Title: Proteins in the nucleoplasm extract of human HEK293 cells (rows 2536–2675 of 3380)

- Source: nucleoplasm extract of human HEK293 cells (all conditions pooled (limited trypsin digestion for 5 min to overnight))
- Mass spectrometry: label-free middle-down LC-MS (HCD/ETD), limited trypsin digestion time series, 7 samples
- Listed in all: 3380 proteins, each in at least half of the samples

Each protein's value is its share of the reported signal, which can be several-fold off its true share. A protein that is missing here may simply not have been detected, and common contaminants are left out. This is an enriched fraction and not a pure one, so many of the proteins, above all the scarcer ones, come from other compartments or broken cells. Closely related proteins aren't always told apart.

{"rank": 2536, "symbol": "CAPN1", "accession": "P07384", "protein": "Calpain-1 catalytic subunit", "amount (ppm)": 14, "seen_in": "7/7", "known_location": "cytoplasm and cell membrane"}
{"rank": 2537, "symbol": "ZMYM2", "accession": "Q9UBW7", "protein": "Zinc finger MYM-type protein 2", "amount (ppm)": 14, "seen_in": "7/7", "known_location": "nucleus"}
{"rank": 2538, "symbol": "HSCB", "accession": "Q8IWL3", "protein": "Iron-sulfur cluster co-chaperone protein HscB", "amount (ppm)": 14, "seen_in": "7/7", "known_location": "cytoplasm and mitochondrion"}
{"rank": 2539, "symbol": "LUZP1", "accession": "Q86V48", "protein": "Leucine zipper protein 1", "amount (ppm)": 14, "seen_in": "7/7", "known_location": "cytoplasm and cytoskeleton"}
{"rank": 2540, "symbol": "LIN7A", "accession": "O14910", "protein": "Protein lin-7 homolog A", "amount (ppm)": 14, "seen_in": "7/7", "known_location": "cell membrane and basolateral cell membrane"}
{"rank": 2541, "symbol": "C18orf21", "accession": "Q32NC0", "protein": "UPF0711 protein C18orf21", "amount (ppm)": 14, "seen_in": "7/7", "known_location": ""}
{"rank": 2542, "symbol": "UBQLN2", "accession": "Q9UHD9", "protein": "Ubiquilin-2", "amount (ppm)": 14, "seen_in": "7/7", "known_location": "cytoplasm and nucleus"}
{"rank": 2543, "symbol": "NSUN4", "accession": "Q96CB9", "protein": "5-cytosine rRNA methyltransferase NSUN4", "amount (ppm)": 14, "seen_in": "7/7", "known_location": "mitochondrion"}
{"rank": 2544, "symbol": "MAD2L1", "accession": "Q13257", "protein": "Mitotic spindle assembly checkpoint protein MAD2A", "amount (ppm)": 14, "seen_in": "7/7", "known_location": "nucleus and chromosome"}
{"rank": 2545, "symbol": "MEAF6", "accession": "Q9HAF1", "protein": "Chromatin modification-related protein MEAF6", "amount (ppm)": 14, "seen_in": "6/7", "known_location": "nucleus and nucleolus"}
{"rank": 2546, "symbol": "TIMM29", "accession": "Q9BSF4", "protein": "Mitochondrial import inner membrane translocase subunit Tim29", "amount (ppm)": 14, "seen_in": "7/7", "known_location": "mitochondrion"}
{"rank": 2547, "symbol": "GNAI1", "accession": "P63096", "protein": "Guanine nucleotide-binding protein G(i) subunit alpha-1", "amount (ppm)": 14, "seen_in": "6/7", "known_location": "nucleus and cytoplasm"}
{"rank": 2548, "symbol": "B4GAT1", "accession": "O43505", "protein": "Beta-1,4-glucuronyltransferase 1", "amount (ppm)": 14, "seen_in": "7/7", "known_location": "Golgi"}
{"rank": 2549, "symbol": "POLR3A", "accession": "O14802", "protein": "DNA-directed RNA polymerase III subunit RPC1", "amount (ppm)": 14, "seen_in": "7/7", "known_location": "nucleus and cytoplasm"}
{"rank": 2550, "symbol": "TDRKH", "accession": "Q9Y2W6", "protein": "Tudor and KH domain-containing protein", "amount (ppm)": 14, "seen_in": "7/7", "known_location": "cytoplasm and mitochondrion"}
{"rank": 2551, "symbol": "ALDH1A2", "accession": "O94788", "protein": "Retinal dehydrogenase 2", "amount (ppm)": 14, "seen_in": "6/7", "known_location": "cytoplasm"}
{"rank": 2552, "symbol": "PFKL", "accession": "P17858", "protein": "ATP-dependent 6-phosphofructokinase, liver type", "amount (ppm)": 14, "seen_in": "7/7", "known_location": "cytoplasm"}
{"rank": 2553, "symbol": "SAP30", "accession": "O75446", "protein": "Histone deacetylase complex subunit SAP30", "amount (ppm)": 14, "seen_in": "7/7", "known_location": "nucleus"}
{"rank": 2554, "symbol": "TIPRL", "accession": "O75663", "protein": "TIP41-like protein", "amount (ppm)": 14, "seen_in": "7/7", "known_location": "cytoplasm"}
{"rank": 2555, "symbol": "INIP", "accession": "Q9NRY2", "protein": "SOSS complex subunit C", "amount (ppm)": 14, "seen_in": "7/7", "known_location": "nucleus"}
{"rank": 2556, "symbol": "SRFBP1", "accession": "Q8NEF9", "protein": "Serum response factor-binding protein 1", "amount (ppm)": 14, "seen_in": "7/7", "known_location": "cytoplasm and perinuclear region"}
{"rank": 2557, "symbol": "GNA13", "accession": "Q14344", "protein": "Guanine nucleotide-binding protein subunit alpha-13", "amount (ppm)": 14, "seen_in": "6/7", "known_location": "cell membrane and melanosome"}
{"rank": 2558, "symbol": "CZIB", "accession": "Q9NWV4", "protein": "CXXC motif containing zinc binding protein", "amount (ppm)": 14, "seen_in": "7/7", "known_location": ""}
{"rank": 2559, "symbol": "IFT27", "accession": "Q9BW83", "protein": "Intraflagellar transport protein 27 homolog", "amount (ppm)": 14, "seen_in": "7/7", "known_location": "cell projection and cilium"}
{"rank": 2560, "symbol": "HSPA14", "accession": "Q0VDF9", "protein": "Heat shock 70 kDa protein 14", "amount (ppm)": 14, "seen_in": "7/7", "known_location": "cytoplasm and cytosol"}
{"rank": 2561, "symbol": "NCAPD3", "accession": "P42695", "protein": "Condensin-2 complex subunit D3", "amount (ppm)": 14, "seen_in": "7/7", "known_location": "nucleus"}
{"rank": 2562, "symbol": "MED20", "accession": "Q9H944", "protein": "Mediator of RNA polymerase II transcription subunit 20", "amount (ppm)": 14, "seen_in": "7/7", "known_location": "nucleus"}
{"rank": 2563, "symbol": "SUMF2", "accession": "Q8NBJ7", "protein": "Inactive C-alpha-formylglycine-generating enzyme 2", "amount (ppm)": 14, "seen_in": "7/7", "known_location": "endoplasmic reticulum"}
{"rank": 2564, "symbol": "GPATCH4", "accession": "Q5T3I0", "protein": "G patch domain-containing protein 4", "amount (ppm)": 14, "seen_in": "7/7", "known_location": ""}
{"rank": 2565, "symbol": "RBBP5", "accession": "Q15291", "protein": "Retinoblastoma-binding protein 5", "amount (ppm)": 14, "seen_in": "7/7", "known_location": "nucleus"}
{"rank": 2566, "symbol": "ZNF280C", "accession": "Q8ND82", "protein": "Zinc finger protein 280C", "amount (ppm)": 14, "seen_in": "7/7", "known_location": "nucleus"}
{"rank": 2567, "symbol": "COPS8", "accession": "Q99627", "protein": "COP9 signalosome complex subunit 8", "amount (ppm)": 14, "seen_in": "7/7", "known_location": "cytoplasm and nucleus"}
{"rank": 2568, "symbol": "ZFP91", "accession": "Q96JP5", "protein": "E3 ubiquitin-protein ligase ZFP91", "amount (ppm)": 14, "seen_in": "7/7", "known_location": "nucleus"}
{"rank": 2569, "symbol": "ATP6V0D1", "accession": "P61421", "protein": "V-type proton ATPase subunit d 1", "amount (ppm)": 14, "seen_in": "7/7", "known_location": "membrane and lysosome"}
{"rank": 2570, "symbol": "KLC1", "accession": "Q07866", "protein": "Kinesin light chain 1", "amount (ppm)": 14, "seen_in": "7/7", "known_location": "cell projection and growth cone"}
{"rank": 2571, "symbol": "RPE/RPEL1", "accession": "Q96AT9", "protein": "Ribulose-phosphate 3-epimerase", "amount (ppm)": 14, "seen_in": "7/7", "known_location": ""}
{"rank": 2572, "symbol": "TK1", "accession": "P04183", "protein": "Thymidine kinase, cytosolic", "amount (ppm)": 14, "seen_in": "7/7", "known_location": "cytoplasm"}
{"rank": 2573, "symbol": "GPATCH8", "accession": "Q9UKJ3", "protein": "G patch domain-containing protein 8", "amount (ppm)": 14, "seen_in": "7/7", "known_location": ""}
{"rank": 2574, "symbol": "URB1", "accession": "O60287", "protein": "Nucleolar pre-ribosomal-associated protein 1", "amount (ppm)": 14, "seen_in": "5/7", "known_location": "nucleus and nucleolus"}
{"rank": 2575, "symbol": "NFYA", "accession": "P23511", "protein": "Nuclear transcription factor Y subunit alpha", "amount (ppm)": 14, "seen_in": "7/7", "known_location": "nucleus"}
{"rank": 2576, "symbol": "FLYWCH2", "accession": "Q96CP2", "protein": "FLYWCH family member 2", "amount (ppm)": 14, "seen_in": "7/7", "known_location": ""}
{"rank": 2577, "symbol": "MTARC1", "accession": "Q5VT66", "protein": "Mitochondrial amidoxime-reducing component 1", "amount (ppm)": 14, "seen_in": "6/7", "known_location": "mitochondrion and membrane"}
{"rank": 2578, "symbol": "BARD1", "accession": "Q99728", "protein": "BRCA1-associated RING domain protein 1", "amount (ppm)": 13, "seen_in": "7/7", "known_location": "nucleus"}
{"rank": 2579, "symbol": "RBX1", "accession": "P62877", "protein": "E3 ubiquitin-protein ligase RBX1", "amount (ppm)": 13, "seen_in": "7/7", "known_location": "cytoplasm and nucleus"}
{"rank": 2580, "symbol": "FKBP15", "accession": "Q5T1M5", "protein": "FK506-binding protein 15", "amount (ppm)": 13, "seen_in": "7/7", "known_location": "cytoplasm and cell projection"}
{"rank": 2581, "symbol": "MECP2", "accession": "P51608", "protein": "Methyl-CpG-binding protein 2", "amount (ppm)": 13, "seen_in": "6/7", "known_location": "nucleus"}
{"rank": 2582, "symbol": "CCDC50", "accession": "Q8IVM0", "protein": "Coiled-coil domain-containing protein 50", "amount (ppm)": 13, "seen_in": "7/7", "known_location": "cytoplasm"}
{"rank": 2583, "symbol": "ATP2C1", "accession": "P98194", "protein": "Calcium-transporting ATPase type 2C member 1", "amount (ppm)": 13, "seen_in": "6/7", "known_location": "Golgi"}
{"rank": 2584, "symbol": "PRAF2", "accession": "O60831", "protein": "PRA1 family protein 2", "amount (ppm)": 13, "seen_in": "7/7", "known_location": "endosome membrane"}
{"rank": 2585, "symbol": "CYB5A", "accession": "P00167", "protein": "Cytochrome b5", "amount (ppm)": 13, "seen_in": "6/7", "known_location": "endoplasmic reticulum and microsome membrane"}
{"rank": 2586, "symbol": "CWF19L1", "accession": "Q69YN2", "protein": "CWF19-like protein 1", "amount (ppm)": 13, "seen_in": "7/7", "known_location": ""}
{"rank": 2587, "symbol": "TWF1", "accession": "Q12792", "protein": "Twinfilin-1", "amount (ppm)": 13, "seen_in": "7/7", "known_location": "cytoplasm and cytoskeleton"}
{"rank": 2588, "symbol": "IPO7", "accession": "O95373", "protein": "Importin-7", "amount (ppm)": 13, "seen_in": "7/7", "known_location": "cytoplasm and nucleus"}
{"rank": 2589, "symbol": "SPAG9", "accession": "O60271", "protein": "C-Jun-amino-terminal kinase-interacting protein 4", "amount (ppm)": 13, "seen_in": "7/7", "known_location": "cytoplasm and perinuclear region"}
{"rank": 2590, "symbol": "UBE2O", "accession": "Q9C0C9", "protein": "(E3-independent) E2 ubiquitin-conjugating enzyme", "amount (ppm)": 13, "seen_in": "7/7", "known_location": "cytoplasm and nucleus"}
{"rank": 2591, "symbol": "CUTC", "accession": "Q9NTM9", "protein": "Copper homeostasis protein cutC homolog", "amount (ppm)": 13, "seen_in": "7/7", "known_location": "cytoplasm and nucleus"}
{"rank": 2592, "symbol": "ARMCX3", "accession": "Q9UH62", "protein": "Armadillo repeat-containing X-linked protein 3", "amount (ppm)": 13, "seen_in": "7/7", "known_location": "mitochondrion and cytoplasm"}
{"rank": 2593, "symbol": "UBP1", "accession": "Q9NZI7", "protein": "Upstream-binding protein 1", "amount (ppm)": 13, "seen_in": "7/7", "known_location": "nucleus"}
{"rank": 2594, "symbol": "TFG", "accession": "Q92734", "protein": "Protein TFG", "amount (ppm)": 13, "seen_in": "7/7", "known_location": "endoplasmic reticulum"}
{"rank": 2595, "symbol": "DCAF7", "accession": "P61962", "protein": "DDB1- and CUL4-associated factor 7", "amount (ppm)": 13, "seen_in": "7/7", "known_location": "cytoplasm and nucleus"}
{"rank": 2596, "symbol": "CPNE1", "accession": "Q99829", "protein": "Copine-1", "amount (ppm)": 13, "seen_in": "7/7", "known_location": "nucleus and cytoplasm"}
{"rank": 2597, "symbol": "CYP51A1", "accession": "Q16850", "protein": "Lanosterol 14-alpha demethylase", "amount (ppm)": 13, "seen_in": "5/7", "known_location": "endoplasmic reticulum and microsome membrane"}
{"rank": 2598, "symbol": "DNAJC2", "accession": "Q99543", "protein": "DnaJ homolog subfamily C member 2", "amount (ppm)": 13, "seen_in": "7/7", "known_location": "nucleus and cytoplasm"}
{"rank": 2599, "symbol": "SF3B4", "accession": "Q15427", "protein": "Splicing factor 3B subunit 4", "amount (ppm)": 13, "seen_in": "5/7", "known_location": "nucleus"}
{"rank": 2600, "symbol": "EML4", "accession": "Q9HC35", "protein": "Echinoderm microtubule-associated protein-like 4", "amount (ppm)": 13, "seen_in": "7/7", "known_location": "cytoplasm and cytoskeleton"}
{"rank": 2601, "symbol": "STT3A", "accession": "P46977", "protein": "Dolichyl-diphosphooligosaccharide--protein glycosyltransferase subunit STT3A", "amount (ppm)": 13, "seen_in": "5/7", "known_location": "endoplasmic reticulum"}
{"rank": 2602, "symbol": "TRMT2A", "accession": "Q8IZ69", "protein": "tRNA (uracil-5-)-methyltransferase homolog A", "amount (ppm)": 13, "seen_in": "7/7", "known_location": "cytoplasm and cytosol"}
{"rank": 2603, "symbol": "COX6A1", "accession": "P12074", "protein": "Cytochrome c oxidase subunit 6A1, mitochondrial", "amount (ppm)": 13, "seen_in": "6/7", "known_location": "mitochondrion"}
{"rank": 2604, "symbol": "ABCC1", "accession": "P33527", "protein": "Multidrug resistance-associated protein 1", "amount (ppm)": 13, "seen_in": "5/7", "known_location": "cell membrane and basolateral cell membrane"}
{"rank": 2605, "symbol": "HMGCL", "accession": "P35914", "protein": "Hydroxymethylglutaryl-CoA lyase, mitochondrial", "amount (ppm)": 13, "seen_in": "5/7", "known_location": "mitochondrion and peroxisome"}
{"rank": 2606, "symbol": "TTC1", "accession": "Q99614", "protein": "Tetratricopeptide repeat protein 1", "amount (ppm)": 13, "seen_in": "7/7", "known_location": ""}
{"rank": 2607, "symbol": "CBX4", "accession": "O00257", "protein": "E3 SUMO-protein ligase CBX4", "amount (ppm)": 13, "seen_in": "6/7", "known_location": "nucleus"}
{"rank": 2608, "symbol": "PDCD2L", "accession": "Q9BRP1", "protein": "Programmed cell death protein 2-like", "amount (ppm)": 13, "seen_in": "7/7", "known_location": ""}
{"rank": 2609, "symbol": "DHX33", "accession": "Q9H6R0", "protein": "ATP-dependent RNA helicase DHX33", "amount (ppm)": 13, "seen_in": "7/7", "known_location": "nucleus and nucleolus"}
{"rank": 2610, "symbol": "GGCT", "accession": "O75223", "protein": "Gamma-glutamylcyclotransferase", "amount (ppm)": 13, "seen_in": "6/7", "known_location": ""}
{"rank": 2611, "symbol": "NME4", "accession": "O00746", "protein": "Nucleoside diphosphate kinase, mitochondrial", "amount (ppm)": 13, "seen_in": "7/7", "known_location": "mitochondrion"}
{"rank": 2612, "symbol": "GAS2L3", "accession": "Q86XJ1", "protein": "GAS2-like protein 3", "amount (ppm)": 13, "seen_in": "4/7", "known_location": "cytoplasm and cytoskeleton"}
{"rank": 2613, "symbol": "NUP42", "accession": "O15504", "protein": "Nucleoporin NUP42", "amount (ppm)": 13, "seen_in": "7/7", "known_location": "nucleus and nuclear pore complex"}
{"rank": 2614, "symbol": "RRP36", "accession": "Q96EU6", "protein": "Ribosomal RNA processing protein 36 homolog", "amount (ppm)": 13, "seen_in": "6/7", "known_location": "nucleus and nucleolus"}
{"rank": 2615, "symbol": "VIRMA", "accession": "Q69YN4", "protein": "Protein virilizer homolog", "amount (ppm)": 13, "seen_in": "6/7", "known_location": "nucleus and nucleoplasm"}
{"rank": 2616, "symbol": "VARS2", "accession": "Q5ST30", "protein": "Valine--tRNA ligase, mitochondrial", "amount (ppm)": 13, "seen_in": "6/7", "known_location": "mitochondrion"}
{"rank": 2617, "symbol": "SH3GLB1", "accession": "Q9Y371", "protein": "Endophilin-B1", "amount (ppm)": 13, "seen_in": "7/7", "known_location": "cytoplasm and Golgi"}
{"rank": 2618, "symbol": "LYRM4", "accession": "Q9HD34", "protein": "LYR motif-containing protein 4", "amount (ppm)": 13, "seen_in": "6/7", "known_location": "mitochondrion and nucleus"}
{"rank": 2619, "symbol": "WDR77", "accession": "Q9BQA1", "protein": "Methylosome protein WDR77", "amount (ppm)": 13, "seen_in": "7/7", "known_location": "nucleus and cytoplasm"}
{"rank": 2620, "symbol": "UNC45A", "accession": "Q9H3U1", "protein": "Protein unc-45 homolog A", "amount (ppm)": 13, "seen_in": "7/7", "known_location": "cytoplasm and perinuclear region"}
{"rank": 2621, "symbol": "PMF1", "accession": "Q6P1K2", "protein": "Polyamine-modulated factor 1", "amount (ppm)": 12, "seen_in": "7/7", "known_location": "nucleus and chromosome"}
{"rank": 2622, "symbol": "MBD2", "accession": "Q9UBB5", "protein": "Methyl-CpG-binding domain protein 2", "amount (ppm)": 12, "seen_in": "6/7", "known_location": "nucleus and chromosome"}
{"rank": 2623, "symbol": "WDR48", "accession": "Q8TAF3", "protein": "WD repeat-containing protein 48", "amount (ppm)": 12, "seen_in": "7/7", "known_location": "nucleus and cytoplasm"}
{"rank": 2624, "symbol": "AASDHPPT", "accession": "Q9NRN7", "protein": "L-aminoadipate-semialdehyde dehydrogenase-phosphopantetheinyl transferase", "amount (ppm)": 12, "seen_in": "7/7", "known_location": "cytoplasm and cytosol"}
{"rank": 2625, "symbol": "SLU7", "accession": "O95391", "protein": "Pre-mRNA-splicing factor SLU7", "amount (ppm)": 12, "seen_in": "6/7", "known_location": "nucleus and cytoplasm"}
{"rank": 2626, "symbol": "CBLL1", "accession": "Q75N03", "protein": "E3 ubiquitin-protein ligase Hakai", "amount (ppm)": 12, "seen_in": "7/7", "known_location": "nucleus and nucleoplasm"}
{"rank": 2627, "symbol": "NRF1", "accession": "Q16656", "protein": "Nuclear respiratory factor 1", "amount (ppm)": 12, "seen_in": "7/7", "known_location": "nucleus"}
{"rank": 2628, "symbol": "KIF3A", "accession": "Q9Y496", "protein": "Kinesin-like protein KIF3A", "amount (ppm)": 12, "seen_in": "4/7", "known_location": "cytoplasm and cytoskeleton"}
{"rank": 2629, "symbol": "EPHB2", "accession": "P29323", "protein": "Ephrin type-B receptor 2", "amount (ppm)": 12, "seen_in": "5/7", "known_location": "cell membrane and cell projection"}
{"rank": 2630, "symbol": "CEP131", "accession": "Q9UPN4", "protein": "Centrosomal protein of 131 kDa", "amount (ppm)": 12, "seen_in": "6/7", "known_location": "cytoplasm and cytoskeleton"}
{"rank": 2631, "symbol": "ROCK1", "accession": "Q13464", "protein": "Rho-associated protein kinase 1", "amount (ppm)": 12, "seen_in": "6/7", "known_location": "cytoplasm and cytoskeleton"}
{"rank": 2632, "symbol": "DYNC1LI1", "accession": "Q9Y6G9", "protein": "Cytoplasmic dynein 1 light intermediate chain 1", "amount (ppm)": 12, "seen_in": "5/7", "known_location": "cytoplasm and chromosome"}
{"rank": 2633, "symbol": "FOXK2", "accession": "Q01167", "protein": "Forkhead box protein K2", "amount (ppm)": 12, "seen_in": "7/7", "known_location": "nucleus and cytoplasm"}
{"rank": 2634, "symbol": "METTL3", "accession": "Q86U44", "protein": "N(6)-adenosine-methyltransferase catalytic subunit METTL3", "amount (ppm)": 12, "seen_in": "7/7", "known_location": "nucleus and cytoplasm"}
{"rank": 2635, "symbol": "NDUFB5", "accession": "O43674", "protein": "NADH dehydrogenase [ubiquinone] 1 beta subcomplex subunit 5, mitochondrial", "amount (ppm)": 12, "seen_in": "6/7", "known_location": "mitochondrion"}
{"rank": 2636, "symbol": "MT-ATP8", "accession": "P03928", "protein": "ATP synthase F(0) complex subunit 8", "amount (ppm)": 12, "seen_in": "5/7", "known_location": "mitochondrion"}
{"rank": 2637, "symbol": "RTN3", "accession": "O95197", "protein": "Reticulon-3", "amount (ppm)": 12, "seen_in": "7/7", "known_location": "endoplasmic reticulum and Golgi"}
{"rank": 2638, "symbol": "MRFAP1", "accession": "Q9Y605", "protein": "MORF4 family-associated protein 1", "amount (ppm)": 12, "seen_in": "7/7", "known_location": "nucleus and cytoplasm"}
{"rank": 2639, "symbol": "GPALPP1", "accession": "Q8IXQ4", "protein": "GPALPP motifs-containing protein 1", "amount (ppm)": 12, "seen_in": "7/7", "known_location": ""}
{"rank": 2640, "symbol": "GMFB", "accession": "P60983", "protein": "Glia maturation factor beta", "amount (ppm)": 12, "seen_in": "6/7", "known_location": ""}
{"rank": 2641, "symbol": "NAPG", "accession": "Q99747", "protein": "Gamma-soluble NSF attachment protein", "amount (ppm)": 12, "seen_in": "7/7", "known_location": "membrane and Golgi"}
{"rank": 2642, "symbol": "SLC25A12", "accession": "O75746", "protein": "Electrogenic aspartate/glutamate antiporter SLC25A12, mitochondrial", "amount (ppm)": 12, "seen_in": "5/7", "known_location": "mitochondrion"}
{"rank": 2643, "symbol": "B3GAT3", "accession": "O94766", "protein": "Galactosylgalactosylxylosylprotein 3-beta-glucuronosyltransferase 3", "amount (ppm)": 12, "seen_in": "7/7", "known_location": "Golgi"}
{"rank": 2644, "symbol": "MCMBP", "accession": "Q9BTE3", "protein": "Mini-chromosome maintenance complex-binding protein", "amount (ppm)": 12, "seen_in": "7/7", "known_location": "nucleus"}
{"rank": 2645, "symbol": "FLNC", "accession": "Q14315", "protein": "Filamin-C", "amount (ppm)": 12, "seen_in": "6/7", "known_location": "cytoplasm and membrane"}
{"rank": 2646, "symbol": "POLD3", "accession": "Q15054", "protein": "DNA polymerase delta subunit 3", "amount (ppm)": 12, "seen_in": "7/7", "known_location": "cytoplasm and nucleus"}
{"rank": 2647, "symbol": "OCLN", "accession": "Q16625", "protein": "Occludin", "amount (ppm)": 12, "seen_in": "7/7", "known_location": "cell membrane and cell junction"}
{"rank": 2648, "symbol": "ADGRL2", "accession": "O95490", "protein": "Adhesion G protein-coupled receptor L2", "amount (ppm)": 12, "seen_in": "7/7", "known_location": "postsynaptic cell membrane"}
{"rank": 2649, "symbol": "RNF113A", "accession": "O15541", "protein": "E3 ubiquitin-protein ligase RNF113A", "amount (ppm)": 12, "seen_in": "7/7", "known_location": "nucleus"}
{"rank": 2650, "symbol": "UMPS", "accession": "P11172", "protein": "Uridine 5'-monophosphate synthase", "amount (ppm)": 12, "seen_in": "7/7", "known_location": ""}
{"rank": 2651, "symbol": "ELOF1", "accession": "P60002", "protein": "Transcription elongation factor 1 homolog", "amount (ppm)": 12, "seen_in": "6/7", "known_location": "nucleus and chromosome"}
{"rank": 2652, "symbol": "ZNF148", "accession": "Q9UQR1", "protein": "Zinc finger protein 148", "amount (ppm)": 12, "seen_in": "6/7", "known_location": "nucleus"}
{"rank": 2653, "symbol": "YEATS2", "accession": "Q9ULM3", "protein": "YEATS domain-containing protein 2", "amount (ppm)": 12, "seen_in": "7/7", "known_location": "nucleus"}
{"rank": 2654, "symbol": "MAP2K2", "accession": "P36507", "protein": "Dual specificity mitogen-activated protein kinase kinase 2", "amount (ppm)": 12, "seen_in": "7/7", "known_location": "cytoplasm and membrane"}
{"rank": 2655, "symbol": "EMSY", "accession": "Q7Z589", "protein": "BRCA2-interacting transcriptional repressor EMSY", "amount (ppm)": 12, "seen_in": "7/7", "known_location": "nucleus"}
{"rank": 2656, "symbol": "GLG1", "accession": "Q92896", "protein": "Golgi apparatus protein 1", "amount (ppm)": 12, "seen_in": "7/7", "known_location": "Golgi and cytoplasm"}
{"rank": 2657, "symbol": "ESCO1", "accession": "Q5FWF5", "protein": "N-acetyltransferase ESCO1", "amount (ppm)": 12, "seen_in": "4/7", "known_location": "nucleus and chromosome"}
{"rank": 2658, "symbol": "PATJ", "accession": "Q8NI35", "protein": "InaD-like protein", "amount (ppm)": 12, "seen_in": "7/7", "known_location": "cell junction and tight junction"}
{"rank": 2659, "symbol": "MLEC", "accession": "Q14165", "protein": "Malectin", "amount (ppm)": 12, "seen_in": "7/7", "known_location": "endoplasmic reticulum"}
{"rank": 2660, "symbol": "GPS1", "accession": "Q13098", "protein": "COP9 signalosome complex subunit 1", "amount (ppm)": 12, "seen_in": "6/7", "known_location": "cytoplasm and nucleus"}
{"rank": 2661, "symbol": "PPAT", "accession": "Q06203", "protein": "Amidophosphoribosyltransferase", "amount (ppm)": 12, "seen_in": "6/7", "known_location": ""}
{"rank": 2662, "symbol": "BAIAP2L1", "accession": "Q9UHR4", "protein": "BAR/IMD domain-containing adapter protein 2-like 1", "amount (ppm)": 12, "seen_in": "6/7", "known_location": "cytoplasm and cytoskeleton"}
{"rank": 2663, "symbol": "COASY", "accession": "Q13057", "protein": "Bifunctional coenzyme A synthase", "amount (ppm)": 12, "seen_in": "7/7", "known_location": "cytoplasm and mitochondrion"}
{"rank": 2664, "symbol": "ARPIN", "accession": "Q7Z6K5", "protein": "Arpin", "amount (ppm)": 12, "seen_in": "6/7", "known_location": "cell projection and lamellipodium"}
{"rank": 2665, "symbol": "RNASEH2B", "accession": "Q5TBB1", "protein": "Ribonuclease H2 subunit B", "amount (ppm)": 12, "seen_in": "6/7", "known_location": "nucleus"}
{"rank": 2666, "symbol": "CLCN7", "accession": "P51798", "protein": "H(+)/Cl(-) exchange transporter 7", "amount (ppm)": 12, "seen_in": "7/7", "known_location": "lysosome"}
{"rank": 2667, "symbol": "SLC25A10", "accession": "Q9UBX3", "protein": "Mitochondrial dicarboxylate carrier", "amount (ppm)": 12, "seen_in": "6/7", "known_location": "mitochondrion"}
{"rank": 2668, "symbol": "SGF29", "accession": "Q96ES7", "protein": "SAGA-associated factor 29", "amount (ppm)": 11, "seen_in": "7/7", "known_location": "nucleus"}
{"rank": 2669, "symbol": "THEM6", "accession": "Q8WUY1", "protein": "Protein THEM6", "amount (ppm)": 11, "seen_in": "7/7", "known_location": "secreted"}
{"rank": 2670, "symbol": "ESS2", "accession": "Q96DF8", "protein": "Splicing factor ESS-2 homolog", "amount (ppm)": 11, "seen_in": "7/7", "known_location": "nucleus"}
{"rank": 2671, "symbol": "LSM1", "accession": "O15116", "protein": "U6 snRNA-associated Sm-like protein LSm1", "amount (ppm)": 11, "seen_in": "7/7", "known_location": "cytoplasm and p-body"}
{"rank": 2672, "symbol": "OCRL", "accession": "Q01968", "protein": "Inositol polyphosphate 5-phosphatase OCRL", "amount (ppm)": 11, "seen_in": "7/7", "known_location": "cytoplasmic vesicle and phagosome membrane"}
{"rank": 2673, "symbol": "RPP30", "accession": "P78346", "protein": "Ribonuclease P protein subunit p30", "amount (ppm)": 11, "seen_in": "6/7", "known_location": "nucleus and nucleolus"}
{"rank": 2674, "symbol": "PPP4R3A", "accession": "Q6IN85", "protein": "Serine/threonine-protein phosphatase 4 regulatory subunit 3A", "amount (ppm)": 11, "seen_in": "6/7", "known_location": "cytoplasm and cytoskeleton"}
{"rank": 2675, "symbol": "POLE", "accession": "Q07864", "protein": "DNA polymerase epsilon catalytic subunit A", "amount (ppm)": 11, "seen_in": "7/7", "known_location": "nucleus"}